Proteome changes in human HEK293T cells after 24 h without cysteine [1-270 of 812]

HEK293T cells were kept for 24 h in medium lacking cysteine and compared with cells in the same medium containing the standard cysteine level. Cysteine is needed for protein synthesis and glutathione production, and shortage of it activates the amino acid stress response driven by ATF4. The study focuses on LRRC58, a cullin-RING ligase substrate receptor, and its substrate cysteine dioxygenase 1, which degrades cysteine.

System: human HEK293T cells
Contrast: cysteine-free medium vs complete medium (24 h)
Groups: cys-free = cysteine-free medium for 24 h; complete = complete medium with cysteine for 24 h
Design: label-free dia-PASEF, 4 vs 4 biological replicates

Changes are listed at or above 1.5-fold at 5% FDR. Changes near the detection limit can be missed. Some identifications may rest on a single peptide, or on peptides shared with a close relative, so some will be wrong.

Of 5685 proteins tested, 253 were higher and 559 lower in “cys-free” than in “complete”.

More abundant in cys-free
MT1X | 49x
ILRUN | 6.3x
ATF4 | 4.5x
ZNF768 | 4x
ZNF22 | 3.3x
FERMT2 | 3x
VPS11 | 2.9x
UBE2D1/UBE2D4 | 2.7x
ZNF502 | 2.7x
RCHY1 | 2.7x
FHL2 | 2.7x
ZBED3 | 2.6x
AKR1E2 | 2.6x
SLC7A11 | 2.6x
TSPAN9 | 2.6x
KCT2 | 2.5x
ZNF48 | 2.5x
ZNF629 | 2.5x
GNG7 | 2.5x
SMIM20 | 2.4x
ZNF358 | 2.4x
DDR2 | 2.4x
CD59 | 2.4x
ZKSCAN8 | 2.4x
PSAT1 | 2.4x
ZFX | 2.4x
SLC1A4 | 2.4x
SPG21 | 2.3x
ZNF771 | 2.3x
ZNF580 | 2.3x
APLF | 2.3x
ZNF70 | 2.2x
CNBP | 2.2x
ZC3HAV1L | 2.2x
UQCRQ | 2.2x
GNG5 | 2.2x
ZNF444 | 2.2x
ASNS | 2.2x
SLC44A2 | 2.2x
FYTTD1 | 2.1x
CEBPB | 2.1x
CTH | 2.1x
PSPH | 2.1x
TMEM123 | 2.1x
SESN2 | 2.1x
DYNLL2 | 2.1x
NAGLU | 2.1x
CD9 | 2.1x
MKKS | 2.1x
PSMG2 | 2.1x
ZSCAN26 | 2x
MRPL17 | 2x
CD81 | 2x
CD151 | 2x
RAD1 | 2x
ZNF740 | 2x
BET1 | 2x
GNG4 | 2x
SFT2D3 | 2x
ZFP41 | 1.9x
MLLT10 | 1.9x
TMBIM6 | 1.9x
VAMP2 | 1.9x
ICOSLG | 1.9x
LIMD2 | 1.9x
DHRS7 | 1.9x
CTCF | 1.9x
GNG10 | 1.9x
ZNF24 | 1.9x
ZFPL1 | 1.9x
MON2 | 1.9x
SLC38A2 | 1.9x
XPOT | 1.9x
ABCB6 | 1.9x
IFT25 | 1.8x
ZNF446 | 1.8x
SLC7A1 | 1.8x
ZNF579 | 1.8x
MRPS34 | 1.8x
GMPPB | 1.8x
VAMP4 | 1.8x
ZNF691 | 1.8x
CHMP6 | 1.8x
SEC61G | 1.8x
COMMD1 | 1.8x
PTPRA | 1.8x
GARS1 | 1.8x
CD47 | 1.8x
TXNL4A | 1.8x
POFUT1 | 1.8x
UBR7 | 1.8x
PLOD3 | 1.8x
NKX2-4 | 1.8x
MRPL2 | 1.8x
PLOD2 | 1.8x
MRPS18A | 1.7x
HAS1 | 1.7x
MAZ | 1.7x
NHSL1 | 1.7x
RPS17 | 1.7x
FUCA2 | 1.7x
ZFAND3 | 1.7x
IFTAP | 1.7x
KLF3 | 1.7x
RAC1 | 1.7x
RAB6A | 1.7x
GCLC | 1.7x
RABAC1 | 1.7x
CYB5B | 1.7x
COX6C | 1.7x
ZNF384 | 1.7x
ZFP64 | 1.7x
SERPINB6 | 1.7x
SLC44A1 | 1.7x
KLF12 | 1.7x
WASHC5 | 1.7x
TSPAN6 | 1.7x
ZNF646 | 1.7x
ZNF668 | 1.7x
RPL13 | 1.7x
GANAB | 1.7x
PTPA | 1.7x
VPS29 | 1.7x
IWS1 | 1.7x
MED18 | 1.7x
AKR1B1 | 1.7x
CD302 | 1.7x
ASS1 | 1.7x
LIPA | 1.7x
PLD3 | 1.7x
MPZL1 | 1.7x
PFKL | 1.6x
SEC61B | 1.6x
MAF1 | 1.6x

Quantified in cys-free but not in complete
LRRC58 | 4/4 replicates

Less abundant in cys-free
CDKN2D | 3x
FCHO2 | 2.9x
FAM120B | 2.9x
BMS1 | 2.8x
IMMT | 2.8x
LETM1 | 2.7x
KIF5C | 2.7x
NBPF10/NBPF20/NBPF9/… | 2.7x
TNRC18 | 2.6x
MAP1S | 2.6x
PHF20L1 | 2.6x
RBM12B | 2.6x
CASP8AP2 | 2.5x
NCAPD3 | 2.5x
SREK1 | 2.5x
DUS1L | 2.5x
SKI | 2.5x
RRP1 | 2.5x
DDX10 | 2.4x
TAOK1 | 2.4x
MTMR4 | 2.4x
RB1CC1 | 2.4x
SMC1A | 2.4x
TSPYL1 | 2.4x
SMC2 | 2.3x
FAM8A1 | 2.3x
SRGAP2 | 2.3x
MINDY2 | 2.3x
CITED1 | 2.3x
SPATS2 | 2.3x
DHX37 | 2.3x
CENPQ | 2.3x
KDM2B | 2.3x
NF2 | 2.3x
RBM19 | 2.3x
KIF5B | 2.3x
SRPK2 | 2.3x
CIT | 2.3x
ROCK2 | 2.3x
UTP3 | 2.2x
NICOL1 | 2.2x
LLGL1 | 2.2x
SWAP70 | 2.2x
GGNBP2 | 2.2x
CDC5L | 2.2x
STAG1 | 2.2x
TAF3 | 2.2x
POLA1 | 2.2x
SCYL1 | 2.2x
GSE1 | 2.2x
RIOK2 | 2.2x
MSN | 2.2x
TERF2 | 2.2x
MDN1 | 2.1x
CKAP5 | 2.1x
MAGED4 | 2.1x
KIFC1 | 2.1x
CEBPZ | 2.1x
CRAMP1 | 2.1x
FHOD1 | 2.1x
SUPT20H | 2.1x
TOP2A | 2.1x
HJURP | 2.1x
MCM10 | 2.1x
LARP1 | 2.1x
BPTF | 2.1x
TUT7 | 2.1x
YTHDC1 | 2.1x
RBM25 | 2.1x
ATAD3A | 2.1x
FXR2 | 2.1x
RNF40 | 2.1x
PAXBP1 | 2.1x
CENPE | 2.1x
KDM4A | 2.1x
RDX | 2.1x
EIF3A | 2.1x
AKAP17A | 2.1x
SMARCA1 | 2.1x
TOP2B | 2.1x
GNL2 | 2.1x
DDX59 | 2.1x
TTF2 | 2x
HOXA11 | 2x
TLN1 | 2x
ASCC2 | 2x
MAGED2 | 2x
FTSJ3 | 2x
NOM1 | 2x
NOP14 | 2x
INPP5J | 2x
CEP85L | 2x
ZBTB8OS | 2x
MTMR6 | 2x
SRRM1 | 2x
ATAD3B | 2x
BAHD1 | 2x
AKAP1 | 2x
SMARCC2 | 2x
ITPKC | 2x
HAUS3 | 2x
INF2 | 2x
SF3B1 | 2x
ROCK1 | 2x
TNIK | 2x
TOE1 | 2x
CHMP7 | 2x
CACTIN | 2x
BUB1B | 2x
ARID3A | 2x
KIF4A | 2x
CC2D1A | 2x
RNPS1 | 2x
SMC3 | 2x
ISG20L2 | 2x
SECISBP2 | 2x
ZNF598 | 1.9x
RBM15 | 1.9x
LAS1L | 1.9x
NPAT | 1.9x
NOL10 | 1.9x
TCERG1 | 1.9x
SCYL3 | 1.9x
CDC40 | 1.9x
SRPK1 | 1.9x
SMTN | 1.9x
ABCF1 | 1.9x
UTP18 | 1.9x
FLNA | 1.9x
AP3D1 | 1.9x
FRYL | 1.9x
DDX24 | 1.9x
GNL3 | 1.9x
PES1 | 1.9x
GNL3L | 1.9x

Among the proteins that rise are ATF4 and its targets: the cystine/glutamate exchanger SLC7A11, the serine-synthesis enzyme PSAT1 and the amino acid transporter SLC1A4. LRRC58 was detected only in starved cells. Metallothionein MT1X rises most steeply, and a range of nucleolar, ribosome-biogenesis and chromosome-condensation proteins (BMS1, RRP1, DDX10, SMC2) decrease, consistent with slower growth.